Title: Xenopus tropicalis Low molecular weight phosphotyrosine protein phosphatase (acp1)

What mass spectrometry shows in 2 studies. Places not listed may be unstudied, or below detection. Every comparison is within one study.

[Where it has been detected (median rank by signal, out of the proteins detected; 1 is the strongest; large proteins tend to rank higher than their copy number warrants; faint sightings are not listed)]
* toe tip with claw: #960 of 2100 (1 study)
* toe tip: #1100 of 2300 (1 study)
* back skin: #1100 of 2100 (1 study)
* embryo: #1200 of 1900 (1 study)